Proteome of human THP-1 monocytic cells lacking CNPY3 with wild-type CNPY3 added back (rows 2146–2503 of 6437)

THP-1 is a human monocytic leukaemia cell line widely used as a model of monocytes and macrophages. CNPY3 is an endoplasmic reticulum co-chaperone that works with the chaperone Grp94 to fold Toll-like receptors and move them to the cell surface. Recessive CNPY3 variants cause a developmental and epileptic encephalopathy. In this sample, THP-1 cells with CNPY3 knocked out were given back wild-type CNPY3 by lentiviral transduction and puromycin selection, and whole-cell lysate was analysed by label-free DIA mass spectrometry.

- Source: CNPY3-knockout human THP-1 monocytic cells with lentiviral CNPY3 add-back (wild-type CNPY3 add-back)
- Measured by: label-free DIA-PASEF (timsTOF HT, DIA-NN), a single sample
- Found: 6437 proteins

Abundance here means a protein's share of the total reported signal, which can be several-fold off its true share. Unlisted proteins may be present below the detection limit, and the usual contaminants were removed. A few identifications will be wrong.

Rank	Gene	Protein id	Description	Share (ppm)
2146	UBE2C	O00762	Ubiquitin-conjugating enzyme E2 C	71
2147	SKIC3	Q6PGP7	Superkiller complex protein 3	70
2148	CAMK1	Q14012	Calcium/calmodulin-dependent protein kinase type 1	70
2149	GTF2B	Q00403	Transcription initiation factor IIB	70
2150	RBM6	P78332	RNA-binding protein 6	70
2151	MTARC1	Q5VT66	Mitochondrial amidoxime-reducing component 1	70
2152	NUP133	Q8WUM0	Nuclear pore complex protein Nup133	70
2153	HDHD5	Q9BXW7	Haloacid dehalogenase-like hydrolase domain-containing 5	70
2154	ALDH16A1	Q8IZ83	Aldehyde dehydrogenase family 16 member A1	70
2155	MEAF6	Q9HAF1	Chromatin modification-related protein MEAF6	70
2156	BDH2	Q9BUT1	Dehydrogenase/reductase SDR family member 6	70
2157	RCL1	Q9Y2P8	RNA 3'-terminal phosphate cyclase-like protein	70
2158	APOOL	Q6UXV4	MICOS complex subunit MIC27	70
2159	CDC40	O60508	Pre-mRNA-processing factor 17	70
2160	PTER	Q96BW5	N-acetyltaurine hydrolase	70
2161	PBDC1	Q9BVG4	Protein PBDC1	70
2162	AHCTF1	Q8WYP5	Protein ELYS	70
2163	PARP2	Q9UGN5	Poly [ADP-ribose] polymerase 2	70
2164	SPC24	Q8NBT2	Kinetochore protein Spc24	70
2165	ADK	P55263	Adenosine kinase	70
2166	KBTBD11	O94819	Kelch repeat and BTB domain-containing protein 11	70
2167	MBD3	O95983	Methyl-CpG-binding domain protein 3	70
2168	CUL3	Q13618	Cullin-3	70
2169	LEMD2	Q8NC56	LEM domain-containing protein 2	70
2170	CSNK2B	P67870	Casein kinase II subunit beta	70
2171	IVD	P26440	Isovaleryl-CoA dehydrogenase, mitochondrial	70
2172	NDUFB5	O43674	NADH dehydrogenase [ubiquinone] 1 beta subcomplex subunit 5, mitochondrial	70
2173	NHLRC2	Q8NBF2	NHL repeat-containing protein 2	69
2174	PRKCA	P17252	Protein kinase C alpha type	69
2175	NELFB	Q8WX92	Negative elongation factor B	69
2176	CRYZ	Q08257	Quinone oxidoreductase	69
2177	WRNIP1	Q96S55	ATPase WRNIP1	69
2178	NELFE	P18615	Negative elongation factor E	69
2179	CHMP1A	Q9HD42	Charged multivesicular body protein 1a	69
2180	MMAB	Q96EY8	Corrinoid adenosyltransferase MMAB	69
2181	RNASEH2B	Q5TBB1	Ribonuclease H2 subunit B	69
2182	MCMBP	Q9BTE3	Mini-chromosome maintenance complex-binding protein	69
2183	MRPL43	Q8N983	Large ribosomal subunit protein mL43	69
2184	NUP160	Q12769	Nuclear pore complex protein Nup160	69
2185	CSRP1	P21291	Cysteine and glycine-rich protein 1	69
2186	VPS4A	Q9UN37	Vacuolar protein sorting-associated protein 4A	69
2187	UPF2	Q9HAU5	Regulator of nonsense transcripts 2	69
2188	BAK1	Q16611	Bcl-2 homologous antagonist/killer	69
2189	EXOSC4	Q9NPD3	Exosome complex component RRP41	69
2190	GEMIN5	Q8TEQ6	Gem-associated protein 5	69
2191	LEMD3	Q9Y2U8	Inner nuclear membrane protein Man1	69
2192	DIDO1	Q9BTC0	Death-inducer obliterator 1	69
2193	ARFGAP2	Q8N6H7	ADP-ribosylation factor GTPase-activating protein 2	69
2194	MOB3A	Q96BX8	MOB kinase activator 3A	69
2195	NAGA	P17050	Alpha-N-acetylgalactosaminidase	69
2196	CBLL1	Q75N03	E3 ubiquitin-protein ligase Hakai	69
2197	EML2	O95834	Echinoderm microtubule-associated protein-like 2	69
2198	RALA	P11233	Ras-related protein Ral-A	68
2199	PRPF40A	O75400	Pre-mRNA-processing factor 40 homolog A	68
2200	PEX14	O75381	Peroxisomal membrane protein PEX14	68
2201	MEPCE	Q7L2J0	7SK snRNA methylphosphate capping enzyme	68
2202	SLC25A19	Q9HC21	Mitochondrial thiamine pyrophosphate carrier	68
2203	CAPN7	Q9Y6W3	Calpain-7	68
2204	CPT2	P23786	Carnitine O-palmitoyltransferase 2, mitochondrial	68
2205	PCCB	P05166	Propionyl-CoA carboxylase beta chain, mitochondrial	68
2206	SNAP29	O95721	Synaptosomal-associated protein 29	68
2207	PCYT2	Q99447	Ethanolamine-phosphate cytidylyltransferase	68
2208	KGD4	P82909	Alpha-ketoglutarate dehydrogenase component 4	68
2209	MRC2	Q9UBG0	C-type mannose receptor 2	68
2210	NPTN	Q9Y639	Neuroplastin	68
2211	PIK3R4	Q99570	Phosphoinositide 3-kinase regulatory subunit 4	68
2212	LARP4B	Q92615	La-related protein 4B	68
2213	EXOSC10	Q01780	Exosome complex component 10	68
2214	IL18	Q14116	Interleukin-18	68
2215	SKIC2	Q15477	Superkiller complex protein 2	68
2216	SMS	P52788	Spermine synthase	68
2217	SLC38A2	Q96QD8	Sodium-coupled neutral amino acid symporter 2	68
2218	ZC3H14	Q6PJT7	Zinc finger CCCH domain-containing protein 14	68
2219	NADK2	Q4G0N4	NAD kinase 2, mitochondrial	68
2220	LEO1	Q8WVC0	RNA polymerase-associated protein LEO1	68
2221	NOL10	Q9BSC4	Nucleolar protein 10	68
2222	TMEM160	Q9NX00	Transmembrane protein 160	68
2223	TM9SF2	Q99805	Transmembrane 9 superfamily member 2	68
2224	SLC2A5	P22732	Solute carrier family 2, facilitated glucose transporter member 5	68
2225	HK2	P52789	Hexokinase-2	68
2226	WDR48	Q8TAF3	WD repeat-containing protein 48	68
2227	SDF4	Q9BRK5	45 kDa calcium-binding protein	67
2228	CPSF1	Q10570	Cleavage and polyadenylation specificity factor subunit 1	67
2229	UBAP1	Q9NZ09	Ubiquitin-associated protein 1	67
2230	SMN1	Q16637	Survival motor neuron protein	67
2231	NFKB1	P19838	Nuclear factor NF-kappa-B p105 subunit	67
2232	EXOSC5	Q9NQT4	Exosome complex component RRP46	67
2233	AP3M1	Q9Y2T2	AP-3 complex subunit mu-1	67
2234	GOLM2	Q6P4E1	Protein GOLM2	67
2235	SAAL1	Q96ER3	Protein SAAL1	67
2236	SCAMP2	O15127	Secretory carrier-associated membrane protein 2	67
2237	FTL	P02792	Ferritin light chain	67
2238	EMC7	Q9NPA0	Endoplasmic reticulum membrane protein complex subunit 7	67
2239	U2SURP	O15042	U2 snRNP-associated SURP motif-containing protein	67
2240	RILPL2	Q969X0	RILP-like protein 2	67
2241	FAM114A2	Q9NRY5	Protein FAM114A2	67
2242	BCAT2	O15382	Branched-chain-amino-acid aminotransferase, mitochondrial	67
2243	NOL6	Q9H6R4	Nucleolar protein 6	67
2244	RIOX1	Q9H6W3	Ribosomal oxygenase 1	67
2245	CCDC137	Q6PK04	Coiled-coil domain-containing protein 137	67
2246	RDH13	Q8NBN7	Retinol dehydrogenase 13	67
2247	FCGR1A	P12314	High affinity immunoglobulin gamma Fc receptor I	67
2248	NPLOC4	Q8TAT6	Nuclear protein localization protein 4 homolog	67
2249	SF3B5	Q9BWJ5	Splicing factor 3B subunit 5	67
2250	RALB	P11234	Ras-related protein Ral-B	67
2251	MRPL53	Q96EL3	Large ribosomal subunit protein mL53	67
2252	CHLSN	Q9BRJ6	Protein cholesin	67
2253	DCTD	P32321	Deoxycytidylate deaminase	67
2254	CD38	P28907	ADP-ribosyl cyclase/cyclic ADP-ribose hydrolase 1	67
2255	PIK3CD	O00329	Phosphatidylinositol 4,5-bisphosphate 3-kinase catalytic subunit delta isoform	67
2256	THOC7	Q6I9Y2	THO complex subunit 7	67
2257	RANBP3	Q9H6Z4	Ran-binding protein 3	66
2258	NUMB	P49757	Protein numb homolog	66
2259	SH3BP1	Q9Y3L3	SH3 domain-binding protein 1	66
2260	ELMO2	Q96JJ3	Engulfment and cell motility protein 2	66
2261	MRPL3	P09001	Large ribosomal subunit protein uL3m	66
2262	AMPD2	Q01433	AMP deaminase 2	66
2263	CYBA	P13498	Cytochrome b-245 light chain	66
2264	ARFGAP1	Q8N6T3	ADP-ribosylation factor GTPase-activating protein 1	66
2265	CD70	P32970	CD70 antigen	66
2266	NDRG1	Q92597	Protein NDRG1	66
2267	GGT1	P19440	Glutathione hydrolase 1 proenzyme	66
2268	TMPO	P42166	Lamina-associated polypeptide 2, isoform alpha	66
2269	UBAP2	Q5T6F2	Ubiquitin-associated protein 2	66
2270	NXF1	Q9UBU9	Nuclear RNA export factor 1	66
2271	C1orf50	Q9BV19	Uncharacterized protein C1orf50	66
2272	CAMK2G	Q13555	Calcium/calmodulin-dependent protein kinase type II subunit gamma	66
2273	PIGT	Q969N2	GPI-anchor transamidase component PIGT	66
2274	CFAP20	Q9Y6A4	Cilia- and flagella-associated protein 20	66
2275	UTP14A	Q9BVJ6	U3 small nucleolar RNA-associated protein 14 homolog A	66
2276	MAP1S	Q66K74	Microtubule-associated protein 1S	66
2277	CWC22	Q9HCG8	Pre-mRNA-splicing factor CWC22 homolog	66
2278	MSRA	Q9UJ68	Mitochondrial peptide methionine sulfoxide reductase	66
2279	VAMP7	P51809	Vesicle-associated membrane protein 7	66
2280	NUP58	Q9BVL2	Nucleoporin p58/p45	66
2281	WDR5	P61964	WD repeat-containing protein 5	66
2282	MRGBP	Q9NV56	MRG/MORF4L-binding protein	66
2283	COX7C	P15954	Cytochrome c oxidase subunit 7C, mitochondrial	66
2284	CTR9	Q6PD62	RNA polymerase-associated protein CTR9 homolog	66
2285	CSTF1	Q05048	Cleavage stimulation factor subunit 1	65
2286	ARB2BP	A6NC97	Putative protein ARB2BP	65
2287	PPP4R1	Q8TF05	Serine/threonine-protein phosphatase 4 regulatory subunit 1	65
2288	SLTM	Q9NWH9	SAFB-like transcription modulator	65
2289	STAT5A/STAT5B	P42229	Signal transducer and activator of transcription 5A	65
2290	NELFCD	Q8IXH7	Negative elongation factor C/D	65
2291	RER1	O15258	Protein RER1	65
2292	USP47	Q96K76	Ubiquitin carboxyl-terminal hydrolase 47	65
2293	RFC1	P35251	Replication factor C subunit 1	65
2294	SMAP1	Q8IYB5	Stromal membrane-associated protein 1	65
2295	ARPP19	P56211	cAMP-regulated phosphoprotein 19	65
2296	PELP1	Q8IZL8	Proline-, glutamic acid- and leucine-rich protein 1	65
2297	TRMT1	Q9NXH9	tRNA (guanine(26)-N(2))-dimethyltransferase	65
2298	SEPTIN6	Q14141	Septin-6	65
2299	PNPO	Q9NVS9	Pyridoxine-5'-phosphate oxidase	65
2300	THOC1	Q96FV9	THO complex subunit 1	65
2301	CTSA	P10619	Lysosomal protective protein	65
2302	EPHX1	P07099	Epoxide hydrolase 1	65
2303	CD2BP2	O95400	CD2 antigen cytoplasmic tail-binding protein 2	65
2304	PEF1	Q9UBV8	Peflin	65
2305	CNOT2	Q9NZN8	CCR4-NOT transcription complex subunit 2	65
2306	GOLGA3	Q08378	Golgin subfamily A member 3	65
2307	SKIC8	Q9GZS3	Superkiller complex protein 8	64
2308	RBM10	P98175	RNA-binding protein 10	64
2309	TPP1	O14773	Tripeptidyl-peptidase 1	64
2310	RHEB	Q15382	GTP-binding protein Rheb	64
2311	BMS1	Q14692	Ribosome biogenesis protein BMS1 homolog	64
2312	CUL1	Q13616	Cullin-1	64
2313	IRS2	Q9Y4H2	Insulin receptor substrate 2	64
2314	STAMBP	O95630	STAM-binding protein	64
2315	NOM1	Q5C9Z4	Nucleolar MIF4G domain-containing protein 1	64
2316	GSPT2	Q8IYD1	Eukaryotic peptide chain release factor GTP-binding subunit ERF3B	64
2317	DNAJC2	Q99543	DnaJ homolog subfamily C member 2	64
2318	ADISSP	Q9GZN8	Adipose-secreted signaling protein	64
2319	TAF5	Q15542	Transcription initiation factor TFIID subunit 5	64
2320	NUP35	Q8NFH5	Nucleoporin NUP35	64
2321	MAGEB2	O15479	Melanoma-associated antigen B2	64
2322	H6PD	O95479	GDH/6PGL endoplasmic bifunctional protein	64
2323	POLR2H	P52434	DNA-directed RNA polymerases I, II, and III subunit RPABC3	64
2324	MRPL34	Q9BQ48	Large ribosomal subunit protein bL34m	64
2325	CDC73	Q6P1J9	Parafibromin	64
2326	PAAF1	Q9BRP4	Proteasomal ATPase-associated factor 1	64
2327	NUBP1	P53384	Cytosolic Fe-S cluster assembly factor NUBP1	64
2328	MAP3K4	Q9Y6R4	Mitogen-activated protein kinase kinase kinase 4	64
2329	ESF1	Q9H501	ESF1 homolog	64
2330	HAGH	Q16775	Hydroxyacylglutathione hydrolase, mitochondrial	63
2331	MRRF	Q96E11	Ribosome-recycling factor, mitochondrial	63
2332	MRPL45	Q9BRJ2	Large ribosomal subunit protein mL45	63
2333	METAP2	P50579	Methionine aminopeptidase 2	63
2334	PML	P29590	Protein PML	63
2335	ZNF622	Q969S3	Cytoplasmic 60S subunit biogenesis factor ZNF622	63
2336	HEBP1	Q9NRV9	Heme-binding protein 1	63
2337	ATP5IF1	Q9UII2	ATPase inhibitor, mitochondrial	63
2338	CNN3	Q15417	Calponin-3	63
2339	ASH2L	Q9UBL3	Set1/Ash2 histone methyltransferase complex subunit ASH2	63
2340	SLBP	Q14493	Histone RNA hairpin-binding protein	63
2341	PRIM2	P49643	DNA primase large subunit	63
2342	PRKAG1	P54619	5'-AMP-activated protein kinase subunit gamma-1	63
2343	PDPR	Q8NCN5	Pyruvate dehydrogenase phosphatase regulatory subunit, mitochondrial	63
2344	KCTD12	Q96CX2	BTB/POZ domain-containing protein KCTD12	63
2345	ATP6V1F	Q16864	V-type proton ATPase subunit F	63
2346	POLR1D	P0DPB6	DNA-directed RNA polymerases I and III subunit RPAC2	63
2347	TWF2	Q6IBS0	Twinfilin-2	63
2348	DSTN	P60981	Destrin	63
2349	ARHGAP15	Q53QZ3	Rho GTPase-activating protein 15	63
2350	CPT1A	P50416	Carnitine O-palmitoyltransferase 1, liver isoform	63
2351	CDK5RAP3	Q96JB5	CDK5 regulatory subunit-associated protein 3	63
2352	VPS13C	Q709C8	Intermembrane lipid transfer protein VPS13C	63
2353	TKFC	Q3LXA3	Triokinase/FMN cyclase	63
2354	AP2A1	O95782	AP-2 complex subunit alpha-1	63
2355	ACBD3	Q9H3P7	Golgi resident protein GCP60	62
2356	DCUN1D1	Q96GG9	DCN1-like protein 1	62
2357	NOP53	Q9NZM5	Ribosome biogenesis protein NOP53	62
2358	CNOT11	Q9UKZ1	CCR4-NOT transcription complex subunit 11	62
2359	SIN3A	Q96ST3	Paired amphipathic helix protein Sin3a	62
2360	PTTG1IP	P53801	Pituitary tumor-transforming gene 1 protein-interacting protein	62
2361	TIAL1	Q01085	Nucleolysin TIAR	62
2362	C11orf54	Q9H0W9	Ester hydrolase C11orf54	62
2363	CAPN2	P17655	Calpain-2 catalytic subunit	62
2364	EVI2B	P34910	Protein EVI2B	62
2365	RAB5A	P20339	Ras-related protein Rab-5A	62
2366	RRAGC	Q9HB90	Ras-related GTP-binding protein C	62
2367	UPF3B	Q9BZI7	Regulator of nonsense transcripts 3B	62
2368	RPP25	Q9BUL9	Ribonuclease P protein subunit p25	62
2369	SLC35B2	Q8TB61	Adenosine 3'-phospho 5'-phosphosulfate transporter 1	62
2370	SPTB/SPTBN1	P11277	Spectrin beta chain, erythrocytic	62
2371	ADD1	P35611	Alpha-adducin	62
2372	STAT2	P52630	Signal transducer and activator of transcription 2	62
2373	WDR75	Q8IWA0	WD repeat-containing protein 75	62
2374	MRPL55	Q7Z7F7	Large ribosomal subunit protein mL55	62
2375	TBC1D15	Q8TC07	TBC1 domain family member 15	62
2376	FOXRED1	Q96CU9	FAD-dependent oxidoreductase domain-containing protein 1	62
2377	THUMPD1	Q9NXG2	THUMP domain-containing protein 1	62
2378	MIX23	Q4VC31	Protein MIX23	62
2379	SUPV3L1	Q8IYB8	ATP-dependent RNA helicase SUPV3L1, mitochondrial	62
2380	SYNGR2	O43760	Synaptogyrin-2	62
2381	SNRNP27	Q8WVK2	U4/U6.U5 small nuclear ribonucleoprotein 27 kDa protein	62
2382	KYNU	Q16719	Kynureninase	62
2383	RAMAC	Q9BTL3	RNA guanine-N7 methyltransferase activating subunit	61
2384	RBM15	Q96T37	RNA-binding protein 15	61
2385	FN3KRP	Q9HA64	Ketosamine-3-kinase	61
2386	TSG101	Q99816	Tumor susceptibility gene 101 protein	61
2387	APPL1	Q9UKG1	DCC-interacting protein 13-alpha	61
2388	YARS2	Q9Y2Z4	Tyrosine--tRNA ligase, mitochondrial	61
2389	PBK	Q96KB5	Lymphokine-activated killer T-cell-originated protein kinase	61
2390	GRK2	P25098	Beta-adrenergic receptor kinase 1	61
2391	FANCI	Q9NVI1	Fanconi anemia group I protein	61
2392	RPP30	P78346	Ribonuclease P protein subunit p30	61
2393	ATF7IP	Q6VMQ6	Activating transcription factor 7-interacting protein 1	61
2394	HIBCH	Q6NVY1	3-hydroxyisobutyryl-CoA hydrolase, mitochondrial	61
2395	CFDP1	Q9UEE9	Craniofacial development protein 1	61
2396	LGALS3	P17931	Galectin-3	61
2397	TP53INP2	Q8IXH6	Tumor protein p53-inducible nuclear protein 2	61
2398	RSL24D1	Q9UHA3	Probable ribosome biogenesis protein RLP24	61
2399	LAS1L	Q9Y4W2	Ribosomal biogenesis protein LAS1L	61
2400	AP3S1	Q92572	AP-3 complex subunit sigma-1	61
2401	CIAO1	O76071	Probable cytosolic iron-sulfur protein assembly protein CIAO1	61
2402	COX7A2L	O14548	Cytochrome c oxidase subunit 7A2-like, mitochondrial	61
2403	GBA1	P04062	Lysosomal acid glucosylceramidase	61
2404	AFG2A	Q8NB90	ATPase family gene 2 protein homolog A	61
2405	UBR4	Q5T4S7	E3 ubiquitin-protein ligase UBR4	61
2406	AP3B1	O00203	AP-3 complex subunit beta-1	61
2407	UHRF2	Q96PU4	E3 ubiquitin-protein ligase UHRF2	61
2408	EHD4	Q9H223	EH domain-containing protein 4	61
2409	YME1L1	Q96TA2	ATP-dependent zinc metalloprotease YME1L1	61
2410	MRPS18A	Q9NVS2	Large ribosomal subunit protein mL66	61
2411	KYAT3	Q6YP21	Kynurenine--oxoglutarate transaminase 3	60
2412	IDH3G	P51553	Isocitrate dehydrogenase [NAD] subunit gamma, mitochondrial	60
2413	ABCF3	Q9NUQ8	ATP-binding cassette sub-family F member 3	60
2414	MEF2A/MEF2C/MEF2D	Q02078	Myocyte-specific enhancer factor 2A	60
2415	BAZ1A	Q9NRL2	Bromodomain adjacent to zinc finger domain protein 1A	60
2416	PTRH2	Q9Y3E5	Peptidyl-tRNA hydrolase 2, mitochondrial	60
2417	APP	P05067	Amyloid-beta precursor protein	60
2418	ZC3HAV1L	Q96H79	Zinc finger CCCH-type antiviral protein 1-like	60
2419	CUL4A	Q13619	Cullin-4A	60
2420	GNE	Q9Y223	Bifunctional UDP-N-acetylglucosamine 2-epimerase/N-acetylmannosamine kinase	60
2421	GLMN	Q92990	Glomulin	60
2422	LCMT1	Q9UIC8	Leucine carboxyl methyltransferase 1	60
2423	PIK3AP1	Q6ZUJ8	Phosphoinositide 3-kinase adapter protein 1	60
2424	PRP4K	Q13523	Serine/threonine-protein kinase PRP4 homolog	60
2425	ILKAP	Q9H0C8	Integrin-linked kinase-associated serine/threonine phosphatase 2C	60
2426	UBE2Q1	Q7Z7E8	Ubiquitin-conjugating enzyme E2 Q1	60
2427	POP1	Q99575	Ribonucleases P/MRP protein subunit POP1	60
2428	KTN1	Q86UP2	Kinectin	60
2429	SEC24D	O94855	Protein transport protein Sec24D	60
2430	RBM5	P52756	RNA-binding protein 5	60
2431	NDUFS4	O43181	NADH dehydrogenase [ubiquinone] iron-sulfur protein 4, mitochondrial	60
2432	POLDIP2	Q9Y2S7	Polymerase delta-interacting protein 2	60
2433	KDM5C	P41229	Lysine-specific demethylase 5C	60
2434	KPNA4	O00629	Importin subunit alpha-3	60
2435	CSNK2A2	P19784	Casein kinase II subunit alpha'	59
2436	ACTR1A	P61163	Alpha-centractin	59
2437	PSMD10	O75832	26S proteasome non-ATPase regulatory subunit 10	59
2438	BRD3	Q15059	Bromodomain-containing protein 3	59
2439	EXOC3	O60645	Exocyst complex component 3	59
2440	GADD45GIP1	Q8TAE8	Large ribosomal subunit protein mL64	59
2441	STAT3	P40763	Signal transducer and activator of transcription 3	59
2442	ABRAXAS2	Q15018	BRISC complex subunit Abraxas 2	59
2443	NOP9	Q86U38	Nucleolar protein 9	59
2444	PIK3C3	Q8NEB9	Phosphatidylinositol 3-kinase catalytic subunit type 3	59
2445	DDX54	Q8TDD1	ATP-dependent RNA helicase DDX54	59
2446	RWDD1	Q9H446	RWD domain-containing protein 1	59
2447	PRRC1	Q96M27	Protein PRRC1	59
2448	BDH1	Q02338	D-beta-hydroxybutyrate dehydrogenase, mitochondrial	59
2449	EIF2AK4	Q9P2K8	eIF-2-alpha kinase GCN2	59
2450	HINT2	Q9BX68	Adenosine 5'-monophosphoramidase HINT2	59
2451	GLG1	Q92896	Golgi apparatus protein 1	59
2452	RP2	O75695	Protein XRP2	59
2453	DNAAF5	Q86Y56	Dynein axonemal assembly factor 5	59
2454	HACL1	Q9UJ83	2-hydroxyacyl-CoA lyase 1	59
2455	STEEP1	Q9H5V9	STING ER exit protein	59
2456	RBM12B	Q8IXT5	RNA-binding protein 12B	59
2457	GYS1	P13807	Glycogen [starch] synthase, muscle	58
2458	LIMA1	Q9UHB6	LIM domain and actin-binding protein 1	58
2459	SMARCAD1	Q9H4L7	SWI/SNF-related matrix-associated actin-dependent regulator of chromatin subfamily A containing DEAD/H box 1	58
2460	ISOC1	Q96CN7	Isochorismatase domain-containing protein 1	58
2461	FNBP1	Q96RU3	Formin-binding protein 1	58
2462	PEX19	P40855	Peroxisomal biogenesis factor 19	58
2463	NDUFB1	O75438	NADH dehydrogenase [ubiquinone] 1 beta subcomplex subunit 1	58
2464	NUDCD1	Q96RS6	NudC domain-containing protein 1	58
2465	CTDSPL2	Q05D32	CTD small phosphatase-like protein 2	58
2466	GDAP2	Q9NXN4	Ganglioside-induced differentiation-associated protein 2	58
2467	RBM26	Q5T8P6	RNA-binding protein 26	58
2468	RRAGB/RRAGA	Q5VZM2	Ras-related GTP-binding protein B	58
2469	ALDH6A1	Q02252	Methylmalonate-semialdehyde/malonate-semialdehyde dehydrogenase [acylating], mitochondrial	58
2470	NOP16	Q9Y3C1	Nucleolar protein 16	58
2471	NGLY1	Q96IV0	Peptide-N(4)-(N-acetyl-beta-glucosaminyl)asparagine amidase	58
2472	UTP4	Q969X6	U3 small nucleolar RNA-associated protein 4 homolog	58
2473	TMED8	Q6PL24	Protein TMED8	58
2474	NDUFS6	O75380	NADH dehydrogenase [ubiquinone] iron-sulfur protein 6, mitochondrial	58
2475	TBCC	Q15814	Tubulin-specific chaperone C	58
2476	CPSF4	O95639	Cleavage and polyadenylation specificity factor subunit 4	58
2477	TIMM22	Q9Y584	Mitochondrial import inner membrane translocase subunit Tim22	58
2478	NFS1	Q9Y697	Cysteine desulfurase	58
2479	WDHD1	O75717	WD repeat and HMG-box DNA-binding protein 1	58
2480	LNPK	Q9C0E8	Endoplasmic reticulum junction formation protein lunapark	58
2481	ALDH3A2	P51648	Aldehyde dehydrogenase family 3 member A2	58
2482	LAMTOR3	Q9UHA4	Ragulator complex protein LAMTOR3	58
2483	CAB39	Q9Y376	Calcium-binding protein 39	57
2484	KIF22	Q14807	Kinesin-like protein KIF22	57
2485	MPHOSPH8	Q99549	M-phase phosphoprotein 8	57
2486	DYNC1I2	Q13409	Cytoplasmic dynein 1 intermediate chain 2	57
2487	EIF4E2	O60573	Eukaryotic translation initiation factor 4E type 2	57
2488	MRPL44	Q9H9J2	Large ribosomal subunit protein mL44	57
2489	SHC1	P29353	SHC-transforming protein 1	57
2490	ERCC2	P18074	General transcription and DNA repair factor IIH helicase subunit XPD	57
2491	RABGGTA	Q92696	Geranylgeranyl transferase type-2 subunit alpha	57
2492	NUDT1	P36639	Oxidized purine nucleoside triphosphate hydrolase	57
2493	CREB1	P16220	Cyclic AMP-responsive element-binding protein 1	57
2494	CWC27	Q6UX04	Spliceosome-associated protein CWC27 homolog	57
2495	C9orf78	Q9NZ63	Splicing factor C9orf78	57
2496	SNTB1	Q13884	Beta-1-syntrophin	57
2497	GAK	O14976	Cyclin-G-associated kinase	57
2498	HSPBP1	Q9NZL4	Hsp70-binding protein 1	57
2499	PIGK	Q92643	GPI-anchor transamidase	57
2500	WDR46	O15213	WD repeat-containing protein 46	57
2501	NAPG	Q99747	Gamma-soluble NSF attachment protein	57
2502	CLEC11A	Q9Y240	C-type lectin domain family 11 member A	57
2503	TNFAIP8L2	Q6P589	Tumor necrosis factor alpha-induced protein 8-like protein 2	57